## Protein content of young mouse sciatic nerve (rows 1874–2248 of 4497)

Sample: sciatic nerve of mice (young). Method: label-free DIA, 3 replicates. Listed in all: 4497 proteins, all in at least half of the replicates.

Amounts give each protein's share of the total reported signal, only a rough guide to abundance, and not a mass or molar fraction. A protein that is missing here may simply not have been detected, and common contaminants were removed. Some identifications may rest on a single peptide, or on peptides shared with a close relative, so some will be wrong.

| gene | protein id | name | share (ppm) |
| --- | --- | --- | --- |
| Ndufa9 | Q9DC69 | NADH dehydrogenase [ubiquinone] 1 alpha subcomplex subunit 9, mitochondrial | 48 |
| Ctsz | Q9WUU7 | Cathepsin Z | 48 |
| Eif3i | Q9QZD9 | Eukaryotic translation initiation factor 3 subunit I | 48 |
| Igf2bp2 | Q5SF07 | Insulin-like growth factor 2 mRNA-binding protein 2 | 48 |
| Atp1b2 | P14231 | Sodium/potassium-transporting ATPase subunit beta-2 | 48 |
| Atp5mk | Q78IK2 | ATP synthase F(0) complex subunit k, mitochondrial | 48 |
| Fbp1 | Q9QXD6 | Fructose-1,6-bisphosphatase 1 | 48 |
| Smpd2 | O70572 | Sphingomyelin phosphodiesterase 2 | 48 |
| Ublcp1 | Q8BGR9 | Ubiquitin-like domain-containing CTD phosphatase 1 | 48 |
| Cep170 | Q6A065 | Centrosomal protein of 170 kDa | 48 |
| Rangap1 | P46061 | Ran GTPase-activating protein 1 | 48 |
| Dad1 | P61804 | Dolichyl-diphosphooligosaccharide--protein glycosyltransferase subunit DAD1 | 48 |
| Tigar | Q8BZA9 | Fructose-2,6-bisphosphatase TIGAR | 48 |
| Etf1 | Q8BWY3 | Eukaryotic peptide chain release factor subunit 1 | 48 |
| Cdk5 | P49615 | Cyclin-dependent kinase 5 | 48 |
| Jpt2 | Q6PGH2 | Jupiter microtubule associated homolog 2 | 48 |
| Alcam | Q61490 | CD166 antigen | 47 |
| Xpnpep2 | B1AVD1 | Xaa-Pro aminopeptidase 2 | 47 |
| Hcfc1 | Q61191 | Host cell factor 1 | 47 |
| Atxn10 | P28658 | Ataxin-10 | 47 |
| Myg1 | Q9JK81 | MYG1 exonuclease | 47 |
| Pef1 | Q8BFY6 | Peflin | 47 |
| Rpl15 | Q9CZM2 | Large ribosomal subunit protein eL15 | 47 |
| Acad8 | Q9D7B6 | Isobutyryl-CoA dehydrogenase, mitochondrial | 47 |
| Tmsb4x | P20065 | Thymosin beta-4 | 47 |
| Septin3 | Q9Z1S5 | Neuronal-specific septin-3 | 47 |
| Efnb1 | P52795 | Ephrin-B1 | 47 |
| Uros | P51163 | Uroporphyrinogen-III synthase | 47 |
| Gatd1 | Q8BFQ8 | Glutamine amidotransferase-like class 1 domain-containing protein 1 | 47 |
| Acy1 | Q99JW2 | Aminoacylase-1 | 47 |
| Babam1 | Q3UI43 | BRISC and BRCA1-A complex member 1 | 47 |
| Ube2f | Q9CY34 | NEDD8-conjugating enzyme UBE2F | 47 |
| Trim3 | Q9R1R2 | Tripartite motif-containing protein 3 | 47 |
| Lrrc59 | Q922Q8 | Leucine-rich repeat-containing protein 59 | 47 |
| Atp2a1 | Q8R429 | Sarcoplasmic/endoplasmic reticulum calcium ATPase 1 | 47 |
| Thrap3 | Q569Z6 | Thyroid hormone receptor-associated protein 3 | 46 |
| Csk | P41241 | Tyrosine-protein kinase CSK | 46 |
| Stk3 | Q9JI10 | Serine/threonine-protein kinase 3 | 46 |
| Ppp1r12c | Q3UMT1 | Protein phosphatase 1 regulatory subunit 12C | 46 |
| Dnaja3 | Q99M87 | DnaJ homolog subfamily A member 3, mitochondrial | 46 |
| Plekhd1 | B2RPU2 | Pleckstrin homology domain-containing family D member 1 | 46 |
| Ube2o | Q6ZPJ3 | (E3-independent) E2 ubiquitin-conjugating enzyme UBE2O | 46 |
| Nampt | Q99KQ4 | Nicotinamide phosphoribosyltransferase | 46 |
| Nif3l1 | Q9EQ80 | NIF3-like protein 1 | 46 |
| Tars1 | Q9D0R2 | Threonine--tRNA ligase 1, cytoplasmic | 46 |
| Dnaja4 | Q9JMC3 | DnaJ homolog subfamily A member 4 | 46 |
| Snx4 | Q91YJ2 | Sorting nexin-4 | 46 |
| Ccser2 | Q3UHI0 | Serine-rich coiled-coil domain-containing protein 2 | 46 |
| Pithd1 | Q8BWR2 | PITH domain-containing protein 1 | 46 |
| Cpt1a | P97742 | Carnitine O-palmitoyltransferase 1, liver isoform | 46 |
| Sec22b | O08547 | Vesicle-trafficking protein SEC22b | 46 |
| Rpl34 | Q9D1R9 | Large ribosomal subunit protein eL34 | 46 |
| Serpina3n | Q91WP6 | Serine protease inhibitor A3N | 46 |
| Osbpl1a | Q91XL9 | Oxysterol-binding protein-related protein 1 | 46 |
| Aldh3b1 | Q80VQ0 | Aldehyde dehydrogenase family 3 member B1 | 45 |
| Mccc1 | Q99MR8 | Methylcrotonoyl-CoA carboxylase subunit alpha, mitochondrial | 45 |
| Bcat2 | O35855 | Branched-chain-amino-acid aminotransferase, mitochondrial | 45 |
| Atg3 | Q9CPX6 | Ubiquitin-like-conjugating enzyme ATG3 | 45 |
| Timm9 | Q9WV98 | Mitochondrial import inner membrane translocase subunit Tim9 | 45 |
| Gripap1 | Q8VD04 | GRIP1-associated protein 1 | 45 |
| Magi1 | Q6RHR9 | Membrane-associated guanylate kinase, WW and PDZ domain-containing protein 1 | 45 |
| Syp | Q62277 | Synaptophysin | 45 |
| Sult4a1 | P63046 | Sulfotransferase 4A1 | 45 |
| Srsf6 | Q3TWW8 | Serine/arginine-rich splicing factor 6 | 45 |
| Hspa1a | Q61696 | Heat shock 70 kDa protein 1A | 45 |
| Csnk2a1 | Q60737 | Casein kinase II subunit alpha | 45 |
| Tnpo1 | Q8BFY9 | Transportin-1 | 45 |
| Dhfr | P00375 | Dihydrofolate reductase | 45 |
| Epn1 | Q80VP1 | Epsin-1 | 45 |
| Trip6 | Q9Z1Y4 | Thyroid receptor-interacting protein 6 | 45 |
| Rpl9 | P51410 | Large ribosomal subunit protein uL6 | 45 |
| Rae1 | Q8C570 | mRNA export factor | 45 |
| Snrpc | Q62241 | U1 small nuclear ribonucleoprotein C | 45 |
| Snx16 | Q8C080 | Sorting nexin-16 | 45 |
| Abca8b | Q8K440 | ABC-type organic anion transporter ABCA8B | 45 |
| Nagk | Q9QZ08 | N-acetyl-D-glucosamine kinase | 45 |
| Blvra | Q9CY64 | Biliverdin reductase A | 45 |
| Procr | Q64695 | Endothelial protein C receptor | 45 |
| Eif1ax | Q8BMJ3 | Eukaryotic translation initiation factor 1A, X-chromosomal | 44 |
| Mecp2 | Q9Z2D6 | Methyl-CpG-binding protein 2 | 44 |
| Clint1 | Q99KN9 | Clathrin interactor 1 | 44 |
| Acot9 | Q9R0X4 | Acyl-coenzyme A thioesterase 9, mitochondrial | 44 |
| Ckmt2 | Q6P8J7 | Creatine kinase S-type, mitochondrial | 44 |
| Pcyox1 | Q9CQF9 | Prenylcysteine oxidase 1 | 44 |
| Mtmr2 | Q9Z2D1 | Phosphatidylinositol-3,5-bisphosphate 3-phosphatase MTMR2 | 44 |
| Hdhd2 | Q3UGR5 | Haloacid dehalogenase-like hydrolase domain-containing protein 2 | 44 |
| Pip4k2c | Q91XU3 | Phosphatidylinositol 5-phosphate 4-kinase type-2 gamma | 44 |
| Pof1b | Q8K4L4 | Protein POF1B | 44 |
| Fxyd6 | Q9D164 | FXYD domain-containing ion transport regulator 6 | 44 |
| Cstf2 | Q8BIQ5 | Cleavage stimulation factor subunit 2 | 44 |
| Gpd2 | Q64521 | Glycerol-3-phosphate dehydrogenase, mitochondrial | 44 |
| Cbx3 | P23198 | Chromobox protein homolog 3 | 44 |
| C1s2 | Q8CFG8 | Complement C1s-1 subcomponent | 44 |
| Cops6 | O88545 | COP9 signalosome complex subunit 6 | 44 |
| Abi1 | Q8CBW3 | Abl interactor 1 | 44 |
| Oxsr1 | Q6P9R2 | Serine/threonine-protein kinase OSR1 | 44 |
| Ccs | Q9WU84 | Copper chaperone for superoxide dismutase | 44 |
| Arhgap17 | Q3UIA2 | Rho GTPase-activating protein 17 | 44 |
| Mal2 | Q8BI08 | Protein MAL2 | 44 |
| Naaa | Q9D7V9 | N-acylethanolamine-hydrolyzing acid amidase | 44 |
| Nfu1 | Q9QZ23 | NFU1 iron-sulfur cluster scaffold homolog, mitochondrial | 44 |
| Ston1 | Q8CDJ8 | Stonin-1 | 44 |
| Gale | Q8R059 | UDP-glucose 4-epimerase | 44 |
| Smc1a | Q9CU62 | Structural maintenance of chromosomes protein 1A | 44 |
| Wdr26 | Q8C6G8 | WD repeat-containing protein 26 | 44 |
| Ccdc25 | Q78PG9 | Coiled-coil domain-containing protein 25 | 44 |
| Cryzl1 | Q921W4 | Quinone oxidoreductase-like protein 1 | 44 |
| Naa10 | Q9QY36 | N-alpha-acetyltransferase 10 | 43 |
| Pcbd2 | Q9CZL5 | Pterin-4-alpha-carbinolamine dehydratase 2 | 43 |
| Ube2z | Q3UE37 | Ubiquitin-conjugating enzyme E2 Z | 43 |
| Q8C3W1 | Q8C3W1 | Uncharacterized protein C1orf198 homolog | 43 |
| Ipo5 | Q8BKC5 | Importin-5 | 43 |
| Pter | Q60866 | N-acetyltaurine hydrolase | 43 |
| Podn | Q7TQ62 | Podocan | 43 |
| Plcb1 | Q9Z1B3 | 1-phosphatidylinositol 4,5-bisphosphate phosphodiesterase beta-1 | 43 |
| Sgcb | P82349 | Beta-sarcoglycan | 43 |
| Pacs2 | Q3V3Q7 | Phosphofurin acidic cluster sorting protein 2 | 43 |
| Rpl30 | P62889 | Large ribosomal subunit protein eL30 | 43 |
| Q9D7E4 | Q9D7E4 | UPF0449 protein C19orf25 homolog | 43 |
| U2af2 | P26369 | Splicing factor U2AF 65 kDa subunit | 43 |
| Arfgap1 | Q9EPJ9 | ADP-ribosylation factor GTPase-activating protein 1 | 43 |
| Ikbkg | O88522 | NF-kappa-B essential modulator | 43 |
| Myo5a | Q99104 | Unconventional myosin-Va | 43 |
| Lrpap1 | P55302 | Alpha-2-macroglobulin receptor-associated protein | 43 |
| Snap91 | Q61548 | Clathrin coat assembly protein AP180 | 43 |
| Slc25a22 | Q9D6M3 | Mitochondrial glutamate carrier 1 | 43 |
| Selenop | P70274 | Selenoprotein P | 43 |
| Rab11fip2 | G3XA57 | Rab11 family-interacting protein 2 | 43 |
| Cdh2 | P15116 | Cadherin-2 | 43 |
| Scamp5 | Q9JKD3 | Secretory carrier-associated membrane protein 5 | 43 |
| Snap23 | O09044 | Synaptosomal-associated protein 23 | 43 |
| Eif5a2 | Q8BGY2 | Eukaryotic translation initiation factor 5A-2 | 43 |
| Ppp1r1c | Q8BKK4 | Protein phosphatase 1 regulatory subunit 1C | 43 |
| Adprs | Q8CG72 | ADP-ribosylhydrolase ARH3 | 43 |
| Akr1b8 | P45377 | Aldose reductase-related protein 2 | 43 |
| Kbtbd11 | Q8BNW9 | Kelch repeat and BTB domain-containing protein 11 | 42 |
| Rabggta | Q9JHK4 | Geranylgeranyl transferase type-2 subunit alpha | 42 |
| As3mt | Q91WU5 | Arsenite methyltransferase | 42 |
| Aebp1 | Q640N1 | Adipocyte enhancer-binding protein 1 | 42 |
| Ptgr1 | Q91YR9 | Prostaglandin reductase 1 | 42 |
| Rgcc | Q9DBX1 | Regulator of cell cycle RGCC | 42 |
| Ppp4c | P97470 | Serine/threonine-protein phosphatase 4 catalytic subunit | 42 |
| Cab39 | Q06138 | Calcium-binding protein 39 | 42 |
| Stoml2 | Q99JB2 | Stomatin-like protein 2, mitochondrial | 42 |
| Eif2a | Q8BJW6 | Eukaryotic translation initiation factor 2A | 42 |
| Nckap1 | P28660 | Nck-associated protein 1 | 42 |
| Rgn | Q64374 | Regucalcin | 42 |
| Lsm12 | Q9D0R8 | Protein LSM12 | 42 |
| Camk2g | Q923T9 | Calcium/calmodulin-dependent protein kinase type II subunit gamma | 42 |
| Zbtb8os | Q505B7 | Protein archease | 42 |
| RTRAF | Q9CQE8 | RNA transcription, translation and transport factor protein | 42 |
| Bzw1 | Q9CQC6 | eIF5-mimic protein 2 | 42 |
| Pafah1b2 | Q61206 | Platelet-activating factor acetylhydrolase IB subunit alpha2 | 42 |
| Gsk3b | Q9WV60 | Glycogen synthase kinase-3 beta | 42 |
| Ddx19a | Q61655 | ATP-dependent RNA helicase DDX19A | 42 |
| Nudt21 | Q9CQF3 | Cleavage and polyadenylation specificity factor subunit 5 | 42 |
| Srrm2 | Q8BTI8 | Serine/arginine repetitive matrix protein 2 | 42 |
| Cfap36 | Q8C6E0 | Cilia- and flagella-associated protein 36 | 42 |
| Gypc | Q78HU7 | Glycophorin-C | 42 |
| Rap2b | P61226 | Ras-related protein Rap-2b | 42 |
| Psmd12 | Q9D8W5 | 26S proteasome non-ATPase regulatory subunit 12 | 42 |
| Stom | P54116 | Stomatin | 42 |
| Snx18 | Q91ZR2 | Sorting nexin-18 | 42 |
| Mcrip1 | Q3UGS4 | Mapk-regulated corepressor-interacting protein 1 | 42 |
| Gskip | Q8BGR8 | GSK3B-interacting protein | 42 |
| Rbm39 | Q8VH51 | RNA-binding protein 39 | 41 |
| Puf60 | Q3UEB3 | Poly(U)-binding-splicing factor PUF60 | 41 |
| Prkcb | P68404 | Protein kinase C beta type | 41 |
| Fdx1 | P46656 | Adrenodoxin, mitochondrial | 41 |
| Ubxn4 | Q8VCH8 | UBX domain-containing protein 4 | 41 |
| Casq1 | O09165 | Calsequestrin-1 | 41 |
| Rad23a | P54726 | UV excision repair protein RAD23 homolog A | 41 |
| Igfbp7 | Q61581 | Insulin-like growth factor-binding protein 7 | 41 |
| Esyt2 | Q3TZZ7 | Extended synaptotagmin-2 | 41 |
| Csad | Q9DBE0 | Cysteine sulfinic acid decarboxylase | 41 |
| Aprt | P08030 | Adenine phosphoribosyltransferase | 41 |
| Tgfb1i1 | Q62219 | Transforming growth factor beta-1-induced transcript 1 protein | 41 |
| Sec23a | Q01405 | Protein transport protein Sec23A | 41 |
| Atad1 | Q9D5T0 | Outer mitochondrial transmembrane helix translocase | 41 |
| Brox | Q8K2Q7 | BRO1 domain-containing protein BROX | 41 |
| Emp3 | O35912 | Epithelial membrane protein 3 | 41 |
| Nudt9 | Q8BVU5 | ADP-ribose pyrophosphatase, mitochondrial | 41 |
| Rnf181 | Q9CY62 | E3 ubiquitin-protein ligase RNF181 | 41 |
| Ugt8 | Q64676 | 2-hydroxyacylsphingosine 1-beta-galactosyltransferase | 41 |
| Commd10 | Q8JZY2 | COMM domain-containing protein 10 | 41 |
| Osbpl3 | Q9DBS9 | Oxysterol-binding protein-related protein 3 | 41 |
| Sorcs2 | Q9EPR5 | VPS10 domain-containing receptor SorCS2 | 41 |
| Pts | Q9R1Z7 | 6-pyruvoyl tetrahydrobiopterin synthase | 41 |
| Paip1 | Q8VE62 | Polyadenylate-binding protein-interacting protein 1 | 41 |
| Ide | Q9JHR7 | Insulin-degrading enzyme | 41 |
| Cfd | P03953 | Complement factor D | 41 |
| Rars1 | Q9D0I9 | Arginine--tRNA ligase, cytoplasmic | 41 |
| Cygb | Q9CX80 | Cytoglobin | 40 |
| Gmds | Q8K0C9 | GDP-mannose 4,6 dehydratase | 40 |
| Map2 | P20357 | Microtubule-associated protein 2 | 40 |
| Vps36 | Q91XD6 | Vacuolar protein-sorting-associated protein 36 | 40 |
| C8g | Q8VCG4 | Complement component C8 gamma chain | 40 |
| M6pr | P24668 | Cation-dependent mannose-6-phosphate receptor | 40 |
| Ddi2 | A2ADY9 | Protein DDI1 homolog 2 | 40 |
| Ppih | Q9D868 | Peptidyl-prolyl cis-trans isomerase H | 40 |
| Fsd1l | Q8BYN5 | FSD1-like protein | 40 |
| Bckdha | P50136 | 2-oxoisovalerate dehydrogenase subunit alpha, mitochondrial | 40 |
| Glipr2 | Q9CYL5 | Golgi-associated plant pathogenesis-related protein 1 | 40 |
| Plxnb2 | B2RXS4 | Plexin-B2 | 40 |
| Acsl1 | P41216 | Long-chain-fatty-acid--CoA ligase 1 | 40 |
| Gipc1 | Q9Z0G0 | PDZ domain-containing protein GIPC1 | 40 |
| Tomm22 | Q9CPQ3 | Mitochondrial import receptor subunit TOM22 homolog | 40 |
| Gstt3 | Q99L20 | Glutathione S-transferase theta-3 | 40 |
| Cpsf6 | Q6NVF9 | Cleavage and polyadenylation specificity factor subunit 6 | 40 |
| Kctd12 | Q6WVG3 | BTB/POZ domain-containing protein KCTD12 | 40 |
| Gltp | Q9JL62 | Glycolipid transfer protein | 40 |
| Drg2 | Q9QXB9 | Developmentally-regulated GTP-binding protein 2 | 40 |
| Mras | O08989 | Ras-related protein M-Ras | 40 |
| Cadm2 | Q8BLQ9 | Cell adhesion molecule 2 | 40 |
| Ap3b2 | Q9JME5 | AP-3 complex subunit beta-2 | 40 |
| Pi16 | Q9ET66 | Peptidase inhibitor 16 | 40 |
| Psmd13 | Q9WVJ2 | 26S proteasome non-ATPase regulatory subunit 13 | 40 |
| Itpkc | Q7TS72 | Inositol-trisphosphate 3-kinase C | 40 |
| Sec61a1 | P61620 | Protein transport protein Sec61 subunit alpha isoform 1 | 40 |
| Fbxo7 | Q3U7U3 | F-box only protein 7 | 40 |
| Mmut | P16332 | Methylmalonyl-CoA mutase, mitochondrial | 39 |
| Pik3c3 | Q6PF93 | Phosphatidylinositol 3-kinase catalytic subunit type 3 | 39 |
| Ftl1 | P29391 | Ferritin light chain 1 | 39 |
| Tspan15 | F7BWT7 | Tetraspanin-15 | 39 |
| Pex19 | Q8VCI5 | Peroxisomal biogenesis factor 19 | 39 |
| Ndufa3 | Q9CQ91 | NADH dehydrogenase [ubiquinone] 1 alpha subcomplex subunit 3 | 39 |
| Stt3b | Q3TDQ1 | Dolichyl-diphosphooligosaccharide--protein glycosyltransferase subunit STT3B | 39 |
| Exosc4 | Q921I9 | Exosome complex component RRP41 | 39 |
| Plekhf1 | Q3TB82 | Pleckstrin homology domain-containing family F member 1 | 39 |
| Tbcel | Q8C5W3 | Tubulin-specific chaperone cofactor E-like protein | 39 |
| Pex5l | Q8C437 | PEX5-related protein | 39 |
| Srsf5 | O35326 | Serine/arginine-rich splicing factor 5 | 39 |
| F10 | O88947 | Coagulation factor X | 39 |
| Cnbp | P53996 | CCHC-type zinc finger nucleic acid binding protein | 39 |
| Akr1c6 | P70694 | Estradiol 17 beta-dehydrogenase 5 | 39 |
| Rbmxl1 | Q91VM5 | RNA binding motif protein, X-linked-like-1 | 39 |
| Stambp | Q9CQ26 | STAM-binding protein | 39 |
| Trappc3 | O55013 | Trafficking protein particle complex subunit 3 | 39 |
| Prkaca | P05132 | cAMP-dependent protein kinase catalytic subunit alpha | 39 |
| Pfdn5 | Q9WU28 | Prefoldin subunit 5 | 39 |
| Plscr4 | P58196 | Phospholipid scramblase 4 | 39 |
| Gns | Q8BFR4 | N-acetylglucosamine-6-sulfatase | 39 |
| Srsf10 | Q9R0U0 | Serine/arginine-rich splicing factor 10 | 39 |
| Cdc34 | Q8CFI2 | Ubiquitin-conjugating enzyme E2 R1 | 39 |
| Xpc | P51612 | DNA repair protein complementing XP-C cells homolog | 39 |
| Rpl36a | P83882 | Large ribosomal subunit protein eL42 | 39 |
| Gstt1 | Q64471 | Glutathione S-transferase theta-1 | 39 |
| Arl1 | P61211 | ADP-ribosylation factor-like protein 1 | 39 |
| Lss | Q8BLN5 | Lanosterol synthase | 39 |
| Slain2 | Q8CI08 | SLAIN motif-containing protein 2 | 39 |
| Eif4g1 | Q6NZJ6 | Eukaryotic translation initiation factor 4 gamma 1 | 39 |
| Abracl | Q4KML4 | Costars family protein ABRACL | 39 |
| Ift22 | Q9DAI2 | Intraflagellar transport protein 22 homolog | 38 |
| Mvk | Q9R008 | Mevalonate kinase | 38 |
| Cobll1 | Q3UMF0 | Cordon-bleu protein-like 1 | 38 |
| Rfk | Q8CFV9 | Riboflavin kinase | 38 |
| Ctps1 | P70698 | CTP synthase 1 | 38 |
| Smim1 | P0C8K7 | Small integral membrane protein 1 | 38 |
| Dhx9 | O70133 | ATP-dependent RNA helicase A | 38 |
| Dcps | Q9DAR7 | m7GpppX diphosphatase | 38 |
| Aatk | Q80YE4 | Serine/threonine-protein kinase LMTK1 | 38 |
| Prmt5 | Q8CIG8 | Protein arginine N-methyltransferase 5 | 38 |
| Prkaa1 | Q5EG47 | 5'-AMP-activated protein kinase catalytic subunit alpha-1 | 38 |
| Pf4 | Q9Z126 | Platelet factor 4 | 38 |
| Ppif | Q99KR7 | Peptidyl-prolyl cis-trans isomerase F, mitochondrial | 38 |
| Ddx6 | P54823 | Probable ATP-dependent RNA helicase DDX6 | 38 |
| Marveld1 | Q7TQJ1 | MARVEL domain-containing protein 1 | 38 |
| Dtnb | O70585 | Dystrobrevin beta | 38 |
| Eif3e | P60229 | Eukaryotic translation initiation factor 3 subunit E | 38 |
| Hs1bp3 | Q3TC93 | HCLS1-binding protein 3 | 38 |
| Mmab | Q9D273 | Corrinoid adenosyltransferase MMAB | 38 |
| Rock2 | P70336 | Rho-associated protein kinase 2 | 38 |
| Urod | P70697 | Uroporphyrinogen decarboxylase | 38 |
| Nme3 | Q9WV85 | Nucleoside diphosphate kinase 3 | 38 |
| Acad9 | Q8JZN5 | Complex I assembly factor ACAD9, mitochondrial | 38 |
| Igfbp5 | Q07079 | Insulin-like growth factor-binding protein 5 | 38 |
| Papss1 | Q60967 | Bifunctional 3'-phosphoadenosine 5'-phosphosulfate synthase 1 | 38 |
| Alg10b | Q3UGP8 | Dol-P-Glc:Glc(2)Man(9)GlcNAc(2)-PP-Dol alpha-1,2-glucosyltransferase | 37 |
| Plch1 | Q4KWH5 | 1-phosphatidylinositol 4,5-bisphosphate phosphodiesterase eta-1 | 37 |
| Cpt2 | P52825 | Carnitine O-palmitoyltransferase 2, mitochondrial | 37 |
| Rpl37a | P61514 | Large ribosomal subunit protein eL43 | 37 |
| Mrpl12 | Q9DB15 | Large ribosomal subunit protein bL12m | 37 |
| Fam136a | Q9CR98 | Protein FAM136A | 37 |
| Epn2 | Q8CHU3 | Epsin-2 | 37 |
| Pacs1 | Q8K212 | Phosphofurin acidic cluster sorting protein 1 | 37 |
| Rwdd1 | Q9CQK7 | RWD domain-containing protein 1 | 37 |
| Kgd4 | Q9CQX8 | Alpha-ketoglutarate dehydrogenase component 4 | 37 |
| Nudt16 | Q6P3D0 | U8 snoRNA-decapping enzyme | 37 |
| Mb | P04247 | Myoglobin | 37 |
| Padi2 | Q08642 | Protein-arginine deiminase type-2 | 37 |
| Cbr4 | Q91VT4 | 3-oxoacyl-[acyl-carrier-protein] reductase | 37 |
| Pnpo | Q91XF0 | Pyridoxine-5'-phosphate oxidase | 37 |
| Clasp1 | Q80TV8 | CLIP-associating protein 1 | 37 |
| Ap1g1 | P22892 | AP-1 complex subunit gamma-1 | 37 |
| Ifi30 | Q9ESY9 | Gamma-interferon-inducible lysosomal thiol reductase | 37 |
| Nfyb | P63139 | Nuclear transcription factor Y subunit beta | 37 |
| Tsc22d1 | P62500 | TSC22 domain family protein 1 | 37 |
| Tmx3 | Q8BXZ1 | Protein disulfide-isomerase TMX3 | 37 |
| Prpsap2 | Q8R574 | Phosphoribosyl pyrophosphate synthase-associated protein 2 | 37 |
| Srp9 | P49962 | Signal recognition particle 9 kDa protein | 37 |
| Shtn1 | Q8K2Q9 | Shootin-1 | 37 |
| Irf2bpl | Q8K3X4 | Probable E3 ubiquitin-protein ligase IRF2BPL | 37 |
| Uaca | Q8CGB3 | Uveal autoantigen with coiled-coil domains and ankyrin repeats | 36 |
| Iars2 | Q8BIJ6 | Isoleucine--tRNA ligase, mitochondrial | 36 |
| Thbs1 | P35441 | Thrombospondin-1 | 36 |
| Cdh13 | Q9WTR5 | Cadherin-13 | 36 |
| Calhm5 | Q8R100 | Calcium homeostasis modulator protein 5 | 36 |
| Rab1b | Q9D1G1 | Ras-related protein Rab-1B | 36 |
| Tmem65 | Q4VAE3 | Transmembrane protein 65 | 36 |
| Tomm70 | Q9CZW5 | Mitochondrial import receptor subunit TOM70 | 36 |
| Ubqln4 | Q99NB8 | Ubiquilin-4 | 36 |
| Deptor | Q570Y9 | DEP domain-containing mTOR-interacting protein | 36 |
| Slc1a5 | P51912 | Neutral amino acid transporter B(0) | 36 |
| Tst | P52196 | Thiosulfate sulfurtransferase | 36 |
| Npepl1 | Q6NSR8 | Probable aminopeptidase NPEPL1 | 36 |
| Slc27a1 | Q60714 | Long-chain fatty acid transport protein 1 | 36 |
| Eny2 | Q9JIX0 | Transcription and mRNA export factor ENY2 | 36 |
| Mtfr1l | Q9CWE0 | Mitochondrial fission regulator 1-like | 36 |
| Lamtor2 | Q9JHS3 | Ragulator complex protein LAMTOR2 | 36 |
| Ttn | A2ASS6 | Titin | 36 |
| Uso1 | Q9Z1Z0 | General vesicular transport factor p115 | 36 |
| Manf | Q9CXI5 | Mesencephalic astrocyte-derived neurotrophic factor | 36 |
| Cadps | Q80TJ1 | Calcium-dependent secretion activator 1 | 36 |
| Scpep1 | Q920A5 | Retinoid-inducible serine carboxypeptidase | 36 |
| Osbp | Q3B7Z2 | Oxysterol-binding protein 1 | 36 |
| Sae1 | Q9R1T2 | SUMO-activating enzyme subunit 1 | 36 |
| Cep170b | Q80U49 | Centrosomal protein of 170 kDa protein B | 36 |
| Mvd | Q99JF5 | Diphosphomevalonate decarboxylase | 36 |
| Metap2 | O08663 | Methionine aminopeptidase 2 | 36 |
| Psmd11 | Q8BG32 | 26S proteasome non-ATPase regulatory subunit 11 | 36 |
| Gmpr2 | Q99L27 | GMP reductase 2 | 36 |
| Plaa | P27612 | Phospholipase A-2-activating protein | 36 |
| Anp32a | O35381 | Acidic leucine-rich nuclear phosphoprotein 32 family member A | 36 |
| Col2a1 | P28481 | Collagen alpha-1(II) chain | 36 |
| Pabpn1 | Q8CCS6 | Polyadenylate-binding protein 2 | 36 |
| Bag5 | Q8CI32 | BAG family molecular chaperone regulator 5 | 35 |
| Lmf2 | Q8C3X8 | Lipase maturation factor 2 | 35 |
| Arhgdib | Q61599 | Rho GDP-dissociation inhibitor 2 | 35 |
| Gnb4 | P29387 | Guanine nucleotide-binding protein subunit beta-4 | 35 |
| Trap1 | Q9CQN1 | Heat shock protein 75 kDa, mitochondrial | 35 |
| Stx4 | P70452 | Syntaxin-4 | 35 |
| Ccdc92 | Q8VDN4 | Coiled-coil domain-containing protein 92 | 35 |
| Fhit | O89106 | Bis(5'-adenosyl)-triphosphatase | 35 |
| Nit1 | Q8VDK1 | Deaminated glutathione amidase | 35 |
| Msmo1 | Q9CRA4 | Methylsterol monooxygenase 1 | 35 |
| Unc119b | Q8C4B4 | Protein unc-119 homolog B | 35 |
| Marcksl1 | P28667 | MARCKS-related protein | 35 |
| Pafah1b3 | Q61205 | Platelet-activating factor acetylhydrolase IB subunit alpha1 | 35 |
| Pitpnc1 | Q8K4R4 | Cytoplasmic phosphatidylinositol transfer protein 1 | 35 |
| Nucb2 | P81117 | Nucleobindin-2 | 35 |
| Stag3 | O70576 | Cohesin subunit SA-3 | 35 |
| Smarcc2 | Q6PDG5 | SWI/SNF complex subunit SMARCC2 | 35 |
| Fahd2a | Q3TC72 | Oxaloacetate tautomerase Fahd2a, mitochondrial | 35 |
| Apool | Q78IK4 | MICOS complex subunit Mic27 | 35 |
| Slc25a10 | Q9QZD8 | Mitochondrial dicarboxylate carrier | 35 |
| Gpt | Q8QZR5 | Alanine aminotransferase 1 | 35 |
| Ppp1r11 | Q8K1L5 | E3 ubiquitin-protein ligase PPP1R11 | 35 |
| Stxbp3 | Q60770 | Syntaxin-binding protein 3 | 35 |
| Sec61b | Q9CQS8 | Protein transport protein Sec61 subunit beta | 35 |
| Mccc2 | Q3ULD5 | Methylcrotonoyl-CoA carboxylase beta chain, mitochondrial | 35 |
| Lars1 | Q8BMJ2 | Leucine--tRNA ligase, cytoplasmic | 35 |
| Mettl26 | Q9DCS2 | Methyltransferase-like 26 | 35 |
| Tppp | Q7TQD2 | Tubulin polymerization-promoting protein | 35 |
| Rpl28 | P41105 | Large ribosomal subunit protein eL28 | 35 |
| Wipf2 | Q6PEV3 | WAS/WASL-interacting protein family member 2 | 35 |
| Fntb | Q8K2I1 | Protein farnesyltransferase subunit beta | 35 |
| Khdrbs3 | Q9R226 | KH domain-containing, RNA-binding, signal transduction-associated protein 3 | 35 |
| Rnase4 | Q9JJH1 | Ribonuclease 4 | 34 |
| Commd6 | Q3V4B5 | COMM domain-containing protein 6 | 34 |
| Agk | Q9ESW4 | Acylglycerol kinase, mitochondrial | 34 |
| Drap1 | Q9D6N5 | Dr1-associated corepressor | 34 |
| Tnnc2 | P20801 | Troponin C, skeletal muscle | 34 |
| Fbxl8 | Q8CIG9 | F-box/LRR-repeat protein 8 | 34 |
| Eif4ebp1 | Q60876 | Eukaryotic translation initiation factor 4E-binding protein 1 | 34 |
| Xpo1 | Q6P5F9 | Exportin-1 | 34 |